**MATN2 (Matrilin-2) in Homo sapiens**

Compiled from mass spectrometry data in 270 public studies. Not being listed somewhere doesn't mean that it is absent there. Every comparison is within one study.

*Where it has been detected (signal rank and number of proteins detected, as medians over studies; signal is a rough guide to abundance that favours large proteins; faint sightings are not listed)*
- outer annulus fibrosus; no. 65 of 1500 (1 study)
- inner annulus fibrosus; no. 80 of 970 (1 study)
- NP/inner annulus fibrosus; no. 100 of 990 (1 study)
- UPMM3 cells; no. 200 of 3200 (1 study)
- nucleus pulposus; no. 110 of 830 (1 study)
- annulus fibrosus; no. 40 of 100 (1 study)
- vestibular schwannoma; no. 150 of 530 (1 study)
- breast lobules; no. 200 of 900 (1 study)
- UPMM2 cells; no. 380 of 3000 (1 study)
- retinal pigment epithelium; no. 590 of 7100 (1 study)
- uterosacral ligament; no. 210 of 870 (1 study)
- umbilical artery; no. 160 of 500 (1 study)
- kidney tubulointerstitium; no. 610 of 6800 (1 study)
- mitral valve; no. 410 of 3000 (1 study)
- midbrain organoids; no. 600 of 6300 (1 study)
- breast milk; no. 190 of 460 (1 study)
- synovial membrane; no. 750 of 7000 (1 study)
- lentoid bodies; no. 850 of 8700 (1 study)
- seminal plasma; no. 210 of 460 (2 studies, 59 to 360)
- thoracic aorta; no. 800 of 6800 (1 study)
- semen; no. 370 of 1300 (2 studies, 150 to 590)
- amniotic fluid; no. 440 of 1700 (2 studies, 300 to 580)
- aortic valve; no. 680 of 3800 (1 study)
- amnion; no. 510 of 2100 (1 study)
- dermis; no. 470 of 1800 (2 studies, 260 to 680)
- iPSC-derived cardioids; no. 770 of 4600 (1 study)
- choroid plexus organoids; no. 970 of 6300 (1 study)
- sural nerve; no. 370 of 920 (1 study)
- urinary bladder; no. 840 of 4600 (1 study)
- iris; no. 660 of 2800 (1 study)
- H226 cells; no. 710 of 3100 (1 study)
- adrenal gland; no. 1100 of 6900 (2 studies, 760 to 1400)
- left atrial appendage; no. 630 of 2200 (1 study)
- trigeminal ganglion; no. 650 of 2300 (1 study)
- thyroid gland; no. 910 of 4100 (2 studies, 870 to 960)
- ARPE-19 cells; no. 1300 of 8300 (1 study)
- muscle-tendon tissue; no. 800 of 3000 (1 study)
- right atrial appendage; no. 960 of 3900 (1 study)
- articular cartilage; no. 400 of 630 (3 studies, 190 to 720)
- pancreatic neuroendocrine neoplasm; no. 1300 of 7000 (1 study)
- left ventricle myocardium; no. 910 of 2800 (1 study)
- thyroid; no. 750 of 1900 (2 studies, 550 to 960)
- TT cells; no. 1600 of 8100 (1 study)
- kidney tubules; no. 1300 of 5000 (1 study)
- iPSC-derived retinal pigment epithelium; no. 1600 of 7600 (1 study)
- follicular fluid; no. 590 of 980 (1 study)
- seminal vesicle; no. 820 of 1800 (1 study)
- cerebrospinal fluid; no. 700 of 1200 (3 studies, 620 to 1000)
- breast tumor; no. 1500 of 4900 (3 studies, 1400 to 4400)
- breast; no. 1300 of 3900 (4 studies, 460 to 3800)
- differentiated neurons; no. 1200 of 3200 (1 study)
- prostate; no. 1100 of 2500 (3 studies, 410 to 1700)
- carotid atherosclerotic plaque; no. 1500 of 4400 (1 study)
- epidermis; no. 1100 of 2600 (1 study)
- stem cell-derived cardiomyocyte aggregates; no. 1400 of 4000 (1 study)
- aqueous humor; no. 890 of 1500 (2 studies, 720 to 1100)
- tumor; no. 1800 of 6200 (1 study)
- nasal mucosa; no. 1500 of 4000 (1 study)
- stem cell-derived islets; no. 1600 of 4700 (1 study)
- kidney; no. 1400 of 3600 (6 studies, 1200 to 1800)
- heart; no. 1600 of 4200 (3 studies, 580 to 2100)
- kidney cortex; no. 1900 of 6200 (1 study)
- blood outgrowth endothelial cells; no. 2200 of 8300 (1 study)
- iPSC-derived myoblasts; no. 1900 of 5700 (1 study)
- sperm; no. 1800 of 5000 (5 studies, 1400 to 2300)
- MEL202 R625G-DEG cells; no. 2400 of 7900 (1 study)
- LPS141 cells; no. 2200 of 6600 (1 study)
- pancreas; no. 2200 of 6200 (3 studies, 2000 to 4400)
- colon; no. 1800 of 4400 (6 studies, 1500 to 3100)
- valve interstitial cells; no. 2400 of 7600 (1 study)
- OVCAR-8 cells; no. 2300 of 6600 (1 study)
- BT-549 cells; no. 2400 of 7200 (2 studies, 2100 to 2800)
- pancreatic tumor; no. 2600 of 8200 (2 studies, 2500 to 2800)
- proximal tubular epithelial cells; no. 2400 of 6400 (1 study)
- pleura; no. 2200 of 5500 (1 study)
- OMM2.3 cells; no. 1700 of 3300 (1 study)
- colon mucosa; no. 2100 of 4900 (1 study)
- skin tumor; no. 2400 of 6500 (1 study)
- skin; no. 1800 of 3700 (7 studies, 1000 to 2100)
- right atrium; no. 2300 of 5200 (2 studies, 2200 to 2300)
- melanoma; no. 2700 of 7300 (1 study)
- iPSC-derived cardiomyocytes; no. 2500 of 6300 (4 studies, 1800 to 7100)
- ovarian carcinoma; no. 2100 of 4400 (1 study)
- craniopharyngioma; no. 2300 of 5300 (1 study)
- adrenal medulla; no. 1600 of 2400 (1 study)
- glomerulus; no. 1700 of 2900 (2 studies, 1200 to 2300)
- ileum; no. 1900 of 3500 (1 study)
- transplanted colon organoids; no. 2200 of 4700 (1 study)
- liver endothelial cells; no. 3000 of 8400 (1 study)
- femoral artery; no. 2000 of 3600 (1 study)
- cardiac organoids; no. 2400 of 5200 (2 studies, 2200 to 2700)
- cerebral organoids; no. 2800 of 6800 (2 studies, 1500 to 4100)
- placental villi; no. 1900 of 3200 (1 study)
- brain endothelial cells; no. 3100 of 8500 (1 study)
- glioblastoma tumor; no. 1900 of 3100 (1 study)
- endometrium; no. 2200 of 4000 (1 study)
- left atrium; no. 2500 of 5300 (1 study)
- placental villi (Homo sapiens with Zika virus); no. 2000 of 3200 (1 study)
- intestine; no. 1800 of 2600 (1 study)
- SK-MEL-2 cells; no. 2900 of 6600 (1 study)
- iPSC-derived cardiac cells; no. 3000 of 6800 (1 study)
- temporal artery; no. 2400 of 4200 (1 study)
- colon goblet cells; no. 3000 of 6800 (1 study)
- aortic endothelial cells; no. 3400 of 8600 (1 study)
- oral squamous cell carcinoma; no. 2500 of 4600 (1 study)
- exocrine pancreas parenchyma; no. 2900 of 5900 (1 study)
- lung; no. 3200 of 7300 (4 studies, 1200 to 5900)
- HUVEC; no. 3500 of 8900 (2 studies, 600 to 6500)
- pericytes; no. 3000 of 6500 (1 study)
- iPSC-derived midbrain dopaminergic neurons; no. 3100 of 6800 (2 studies)
- skeletal muscle; no. 2400 of 3800 (2 studies, 1800 to 2900)
- SaOS-2 cells; no. 2800 of 5400 (2 studies, 1400 to 4300)
- colorectal tumor; no. 3500 of 8000 (2 studies, 3100 to 3900)
- HaCaT cells (Homo sapiens with Human alphaherpesvirus 1); no. 3000 of 5800 (1 study)
- medulloblastoma; no. 3600 of 8200 (1 study)
- anterior lens capsule; no. 2900 of 5500 (1 study)
- medulloblastoma tumor; no. 3600 of 8300 (1 study)
- myocardium; no. 3100 of 6000 (1 study)
- teratoma; no. 2400 of 3400 (1 study)
- pericytes (Homo sapiens with Human immunodeficiency virus 1 with Severe acute respiratory syndrome coronavirus 2); no. 3300 of 6500 (1 study)
- interventricular septum; no. 3000 of 5400 (1 study)
- foreskin fibroblasts; no. 3500 of 7200 (1 study)
- patient-derived glioblastoma cells; no. 2700 of 4100 (1 study)
- occipital artery; no. 2700 of 4200 (1 study)
- kidney endothelial cells; no. 3900 of 8500 (1 study)
- NCI-H660 cells; no. 4200 of 9500 (1 study)
- pericytes (Homo sapiens with Severe acute respiratory syndrome coronavirus 2); no. 3500 of 6500 (1 study)
- left ventricle; no. 3400 of 6200 (3 studies, 2900 to 4100)
- lung endothelial cells; no. 4000 of 8500 (1 study)
- pancreatic stroma; no. 3200 of 5300 (1 study)
- glioblastoma; no. 4000 of 8300 (2 studies, 2300 to 5700)
- heart left ventricle; no. 3600 of 6800 (2 studies, 2800 to 4500)
- metastatic pancreatic ductal adenocarcinoma tumor; no. 3800 of 7000 (1 study)
- esophagus; no. 3500 of 5800 (3 studies, 800 to 3500)
- liver; no. 4000 of 7500 (2 studies, 3800 to 4200)
- cardiac endothelial cells; no. 4400 of 8400 (1 study)
- PEO1 cells; no. 3800 of 6300 (1 study)
- tonsil; no. 3500 of 5000 (1 study)
- iPSC-derived astrocytes; no. 4100 of 6900 (3 studies, 2700 to 4500)
- SCaBER cells; no. 3700 of 5400 (1 study)
- HaCaT cells; no. 4400 of 7700 (2 studies, 3000 to 5900)
- Ishikawa cells; no. 4200 of 6800 (1 study)
- colorectal cancer organoids; no. 4100 of 6200 (1 study)
- jejunal mucosa; no. 4100 of 6400 (1 study)
- embryonic stem cells; no. 4900 of 9000 (1 study)
- Mast97 cells; no. 4900 of 8700 (1 study)
- articular chondrocytes; no. 4600 of 7200 (1 study)
- iPSC-derived astrocytes (Homo sapiens with JC polyomavirus); no. 4800 of 7600 (1 study)
- pancreatic islets; no. 4600 of 6900 (1 study)
- ovarian tumor; no. 4900 of 7300 (3 studies, 2300 to 5700)
- colon organoids; no. 5100 of 7500 (1 study)
- HMC3 cells; no. 5300 of 8100 (2 studies)
- MAST109 cells; no. 5600 of 8700 (1 study)
- KCNR cells; no. 5600 of 8700 (1 study)
- PC-3 cells; no. 5700 of 9000 (1 study)
- IMR-90 cells; no. 5200 of 7500 (1 study)
- head and neck squamous cell carcinoma tumor; no. 5900 of 9200 (1 study)
- SH-SY5Y cells; no. 5800 of 8600 (2 studies, 5800 to 5900)
- induced pluripotent stem cells; no. 6200 of 9600 (1 study)
- Merkel cell carcinoma xenograft tumor (Homo sapiens with Mus musculus); no. 6600 of 11000 (1 study)
- D283 Med cells; no. 6400 of 9600 (1 study)
- embryoid bodies; no. 6600 of 9500 (1 study)

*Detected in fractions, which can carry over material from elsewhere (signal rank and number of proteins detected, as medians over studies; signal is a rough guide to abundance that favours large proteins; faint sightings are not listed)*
- HCC4018 cells, culture medium; no. 13 of 1500 (1 study)
- SW1573 cells, culture medium; no. 53 of 970 (1 study)
- A431 cells, culture medium; no. 68 of 1100 (1 study)
- LN-308 cells, culture medium; no. 78 of 1100 (1 study)
- HaCaT cells, culture medium; no. 89 of 1200 (2 studies, 83 to 95)
- J82 cells, extracellular matrix; no. 53 of 430 (1 study)
- WI-26 fibroblasts, culture medium; no. 120 of 2000 (1 study)
- iPSC-derived cardiomyocytes, culture medium; no. 110 of 1500 (1 study)
- UM-UC-3 cells, extracellular matrix; no. 72 of 650 (1 study)
- aortic valve, core matrisome extract; no. 110 of 740 (1 study)
- lung fibroblasts, extracellular matrix; no. 120 of 850 (1 study)
- HUVEC, culture medium; no. 240 of 3100 (1 study)
- iPSC-derived astrocytes, culture medium; no. 270 of 3100 (1 study)
- A549 cells, culture medium; no. 210 of 1400 (3 studies, 32 to 760)
- keratinocytes, integrin adhesion complexes; no. 220 of 1500 (1 study)
- palmar fascia, decellularized extracellular matrix; no. 120 of 430 (1 study)
- colorectal cancer organoids, culture medium; no. 360 of 3700 (1 study)
- cerebral organoids, extracellular vesicles; no. 210 of 1300 (1 study)
- HNSCC cell lines, culture medium; no. 320 of 3000 (1 study)
- ASC52telo cells, extracellular vesicles; no. 380 of 3700 (1 study)
- placenta, extracellular matrix; no. 210 of 1100 (1 study)
- MDA-MB-231 cells, extracellular vesicles; no. 290 of 1900 (1 study)
- endometrial tumor, extracellular vesicles; no. 200 of 900 (1 study)
- seminal plasma, extracellular vesicles; no. 190 of 720 (1 study)
- RL95-2 cells, extracellular vesicles; no. 280 of 1400 (1 study)
- colorectal cancer cell lines, culture medium; no. 490 of 4100 (1 study)
- amniotic mesenchymal stem cells, culture medium; no. 240 of 970 (1 study)
- H2228 cells, culture medium; no. 310 of 1300 (1 study)
- cancer-associated fibroblasts, culture medium; no. 420 of 2300 (2 studies, 28 to 810)
- amniotic fluid, depleted of abundant proteins (Homo sapiens with Human cytomegalovirus); no. 290 of 960 (1 study)
- MDA-MB-468 cells, culture medium; no. 480 of 2400 (1 study)
- dental pulp stem cells, culture medium; no. 480 of 2300 (1 study)
- aorta, anion exchange early peak; no. 350 of 1200 (1 study)
- aorta, anion exchange late peak; no. 350 of 1200 (1 study)
- MDA-MB-231 cells, culture medium; no. 540 of 2700 (3 studies, 370 to 640)
- ARPE-19 cells, early endosomes; no. 530 of 2600 (1 study)
- lung, insoluble fraction; no. 400 of 1400 (1 study)
- aorta, heparin cation exchange peak; no. 470 of 1900 (1 study)
- ARPE-19 cells, extracellular vesicles; no. 460 of 1700 (1 study)
- PANC-1 cells, extracellular vesicles; no. 560 of 2500 (1 study)
- HUVEC, extracellular matrix deposit; no. 480 of 1700 (1 study)
- iPSC-derived astrocytes, extracellular vesicles (Homo sapiens with JC polyomavirus); no. 770 of 3600 (1 study)
- iPSC-derived astrocytes, extracellular vesicles; no. 800 of 3600 (1 study)
- ARPE-19 cells, late endosomes; no. 680 of 2400 (1 study)
- SW480 cells, culture medium; no. 1000 of 5100 (1 study)
- pancreatic cancer cell lines, culture medium; no. 1100 of 4100 (1 study)
- HBEC34-KT cells, culture medium; no. 1200 of 5000 (1 study)
- cerebral cortex, microvessels; no. 1600 of 6100 (1 study)

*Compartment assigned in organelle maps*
- nucleus (UniProt gives secreted); SGBS preadipocytes

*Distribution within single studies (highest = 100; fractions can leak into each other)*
- pleura cancer cell lines 100, kidney cancer cell lines 40, esophagus cancer cell lines 36, biliary tract cancer cell lines 29, down to haematopoietic and lymphoid cancer cell lines 9
- HCC1937 cells 100, HCC1569 cells 81, BT-549 cells 65, HCC1954 cells 44, down to MCF7 cells 32
- MDA-MB-157 cells 100, HCC38 cells 60, CAL-51 cells 50, HCC1143 cells 48, down to T47D cells 30
- foreskin fibroblasts 100, induced pluripotent stem cells 23, embryoid bodies 18
- foreskin fibroblasts 100, embryoid bodies 36, embryonic stem cells 29
- foreskin fibroblasts 100, embryoid bodies 35, embryonic stem cells 27
- TT cells 100, KYSE-270 cells 2
- white adipose tissue 100, adipocytes 23, stromal vascular fraction 11
- NCI-H1437 cells culture medium 100, NCI-H23 cells culture medium 10, NCI-H1975 cells culture medium 9
- fractions of aorta: anion exchange early peak 100, anion exchange late peak 78, whole extract 22
- fractions of aorta: heparin cation exchange peak 100, anion exchange late peak 46, whole extract 24
- fractions of MDA-MB-231 cells: small extracellular vesicles 100, large extracellular vesicles 10, motile vesicles 5, blebbisomes 4

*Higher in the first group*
- gefitinib (48 h) vs untreated, both with control siRNA, in human A431 epidermoid carcinoma cells: 1.4× (n=3)
- gefitinib (48 h) vs untreated, both with BCL6 siRNA, in human A431 epidermoid carcinoma cells: 2× (n=3)
- STBD1 siRNA knockdown vs control siRNA, in human clear cell renal cell carcinoma (ccRCC) cell line cells: 2× (n=3)
- 30 days of differentiation vs undifferentiated stem cells, in human neocortex-derived neuroepithelial stem cell cultures: 20× (n=3)
- 60 days of differentiation vs undifferentiated stem cells, in human neocortex-derived neuroepithelial stem cell cultures: 38× (n=3)
- 90 days of differentiation vs undifferentiated stem cells, in human neocortex-derived neuroepithelial stem cell cultures: 27× (n=3)
- 120 days of differentiation vs undifferentiated stem cells, in human neocortex-derived neuroepithelial stem cell cultures: 31× (n=2)
- Alzheimer's disease (Braak 4-6) vs non-demented controls (Braak 0-3), in frontal cortex tissue homogenates from human donors: 1.8× (n=30)
- cerebral amyloid angiopathy vs non-demented controls (Braak 0-3), in frontal cortex tissue homogenates from human donors: 1.8× (n=5)
- gefitinib-resistant HCC827/GR vs parental HCC827, in human HCC827 lung adenocarcinoma cells: quantified only in GR resistant (n=3)
- non-peripartum cardiomyopathy vs healthy donors, in left ventricular myocardium of adult women: 1.5× (n=4)
- 10 mM FAC vs untreated, in human Huh7 hepatoma cells: 1.7× (n=4)
- 10 mM FAC with copper vs untreated, in human Huh7 hepatoma cells: 1.9× (n=4)
- DMAG-17 (3 days) vs untreated, in proliferative early-passage human IMR90 lung fibroblasts: 3× (n=3)
- pro-fibrotic conditions (no bFGF, higher seeding density) vs control (bFGF), in decellularized extracellular matrix deposited by iPSC-derived cardiac fibroblasts: 2.7× (n=3)
- day 17 of differentiation vs day 0, in human induced pluripotent stem cells differentiated into keratinocytes in culture: 2.9× (n=5)
- day 11 of differentiation vs day 0 iPSCs, in human Ff-I01 iPSCs differentiated into hepatocyte-like cells in 2D culture: 2.5× (n=3)
- day 13 of differentiation vs day 0 iPSCs, in human Ff-I01 iPSCs differentiated into hepatocyte-like cells in 2D culture: 4× (n=3)
- day 34 vs day 22 of differentiation, in kidney organoids differentiated from human induced pluripotent stem cells: 100× (n=3)
- palbociclib (7 days) vs DMSO, in serum-free culture medium of human MDA-MB-231 breast cancer cells: 2× (n=3)
- RMC-7977 (168 h) vs DMSO, in human PANC-1 pancreatic cancer cells: 4.1× (n=3)
- differentiation for 10 days vs undifferentiated, wild type, in human SH-SY5Y neuroblastoma cells: 2× (n=3)
- 2 days after wounding vs 1 day after wounding, in full-thickness skin biopsies from leg wounds of healthy older adults: 1.3× (n=14)
- hypoxia vs normoxia, both at pH 6.4, in human SW1222 colorectal cancer cells: 2.6× (n=3)
- acidic pH 6.4 vs pH 7.4, both in hypoxia, in human SW1222 colorectal cancer cells: 2.3× (n=3)
- late-onset Alzheimer's disease vs age-matched cognitively unimpaired older controls, in post-mortem middle temporal lobe grey matter from human donors: 1.9× (n=31)
- TBXT-inhibiting DARPin D4 vs control DARPin E3_5, both with non-targeting sgRNA, in human UM-Chor1 chordoma cells expressing Cas9: 3.5× (n=3)

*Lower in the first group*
- thalidomide-degrader-resistant vs parental, in human A1847 ovarian cancer cells: 1.9× (n=4)
- adrenocortical tumour vs normal adrenal tissue, in adrenal gland tissue from children: 4.4× (n=32)
- about 31-33 weeks vs about 20 weeks of gestation, in albumin-depleted amniotic fluid from pregnant women: 1.8× (n=7)
- triple-negative breast tumor vs matched adjacent non-tumor tissue, in surgically resected breast tissue from patients with triple-negative breast cancer: 5.5× (n=9)
- primary colorectal carcinoma vs normal adjacent mucosa, in colon tissue of patients with metastatic colorectal cancer: 8.3× (n=4)
- colorectal cancer tumor vs adjacent normal tissue, in colon tissue from colorectal cancer patients: 2.8× (n=45)
- inflamed Crohn's disease vs non-IBD control, in colon mucosa from surgical resections of humans: 1.8× (n=8)
- STM METTL3 inhibitor vs DMSO, in secreted proteins in conditioned medium of cultured human cells: 1.7× (n=4)
- Barrett's esophagus vs normal esophagus, in esophageal biopsies from humans: 8.9× (n=5)
- testosterone, follistatin and myokine cocktail combined vs untreated, in human embryonic stem cell-derived skeletal muscle myotubes (GENEA016 line) differentiated in culture: 4.6× (n=3)
- follistatin vs untreated, in human embryonic stem cell-derived skeletal muscle myotubes (GENEA016 line) differentiated in culture: 3.5× (n=3)
- narciclasine (24 h) vs DMSO, in human HMC3 microglial cells: 4.3× (n=3)
- Torin2 (24 h) vs DMSO, in human HMC3 microglial cells: 1.8× (n=3)
- Inflachromene (5 days) vs untreated, in proliferative early-passage human IMR90 lung fibroblasts: 2.8× (n=3)
- 8 uM Bortezomib (4 h) vs untreated, senescent cells, in human IMR90 lung fibroblasts: 1.5× (n=4)
- Ngn2-induced neurons (18 days) vs hiPSCs, in human hiPSC-derived Ngn2-induced neurons vs human hiPSCs: 40× (n=2)
- day 7 of neuronal induction vs undifferentiated iPSCs, in human iPSC-derived cells carrying doxycycline-inducible NGN2, cultured feeder-free: quantified only in iPSC (n=3)
- day 14 of neuronal induction vs undifferentiated iPSCs, in human iPSC-derived cells carrying doxycycline-inducible NGN2, cultured feeder-free: quantified only in iPSC (n=3)
- lesional vs non-lesional skin of psoriasis patients, in laser-microdissected inner epidermis (excluding stratum corneum) of human skin biopsies: 1.7× (n=8)
- lesional psoriasis skin vs healthy control skin, in laser-microdissected inner epidermis (excluding stratum corneum) of human skin biopsies: 1.8× (n=8)
- TNFα and IL-1β stimulation (14 days) vs unstimulated, in small extracellular vesicles from the supernatant of human iPSC-derived astrocytes: 3.5× (n=5)
- passage 0 vs day 17 of differentiation, in human induced pluripotent stem cells differentiated into keratinocytes in culture: 1.9× (n=5)
- day 3 of neuronal differentiation vs undifferentiated iPSCs, in human KOLF2.1J iPSCs differentiated into neurons in culture: quantified only in day 0 (n=5)
- day 4 of differentiation vs day 0 iPSCs, in human Ff-I01 iPSCs differentiated into hepatocyte-like cells in 2D culture: 11× (n=2)
- liver metastasis vs normal adjacent colon mucosa, in liver tissue of patients with metastatic colorectal cancer vs colon tissue of patients with metastatic colorectal cancer: 19× (n=4)
- LNCaP prostate cancer cells vs benign RWPE-1 cells, both in MEM, in human LNCaP prostate cancer cells vs human RWPE-1 benign prostate epithelial cells: quantified only in RWPE-1 MEM (n=3)
- lung tumor vs normal tumor-adjacent tissue, in lung tissue of non-small cell lung cancer patients: 1.9× (n=25)
- large cell carcinoma vs adenocarcinoma, in early-stage non-small cell lung cancer tumours: 1.4× (n=22)
- TGF-β1 vs untreated, in conditioned medium of human LX-2 hepatic stellate cell line: 1.8× (n=4)
- 12 h after enzymatic dissociation vs undissociated monolayer, in human induced pluripotent stem cell-derived retinal pigment epithelium monolayers: 2.7× (n=3)
- 48 h after enzymatic dissociation vs undissociated monolayer, in human induced pluripotent stem cell-derived retinal pigment epithelium monolayers: 1.4× (n=3)
- 10 µM TBBPS vs DMSO (4 days), in in vitro differentiated human SGBS adipocytes: 2.5× (n=4)
- 10 µM TBBPS vs DMSO (8 days), in in vitro differentiated human SGBS adipocytes: 2.7× (n=4)
- H2O2 (60 min) vs untreated, in chromatin fraction of human U2OS cells: 2× (n=4)

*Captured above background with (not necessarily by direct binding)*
- TMEM98-BirA* pull-down vs BirA* alone, in streptavidin pull-downs of biotinylated proteins from human ARPE-19 cells stably expressing BirA* fusions: 2.6× (n=3)

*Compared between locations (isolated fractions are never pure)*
- amniotic mesenchymal stem cell medium vs amniotic epithelial cell medium, in Homo sapiens culture medium: 8.1× higher (n=3)
- anion exchange late peak vs protein extract, in guanidine-HCl extracts of thoracic aortic aneurysm tissue from patients: 3× higher (n=3)
- anion exchange early peak vs protein extract, in guanidine-HCl extracts of thoracic aortic aneurysm tissue from patients: 3.9× higher (n=3)
- heparin cation exchange peak vs protein extract, in guanidine-HCl extracts of thoracic aortic aneurysm tissue from patients: 3.2× higher (n=4)
- blood outgrowth endothelial cells vs umbilical vein endothelial cells, both untreated, in Homo sapiens: 3.8× lower (n=3)
- FOXJ1-positive vs FOXJ1-negative epithelium, in laser-microdissected epithelial cells from human fallopian tube lesions and high-grade serous carcinoma: 1.6× lower (n=25)
- fibroblasts vs iPSCs, in Homo sapiens: 4.4× higher (n=3)
- foreskin fibroblasts vs H9 embryonic stem cells, in Homo sapiens: 3.4× higher (n=3)
- foreskin fibroblasts vs HS980 embryonic stem cells, in Homo sapiens: 3.7× higher (n=3)
- MoVes vs small EVs, in extracellular vesicles from human MDA-MB-231 breast cancer cells: 21× lower (n=3)
- subacromial bursa vs supraspinatus tendon, in Homo sapiens: 3.8× lower (n=7)
- whole adipose tissue vs stromal vascular fraction, in Homo sapiens: 6.4× higher (n=7)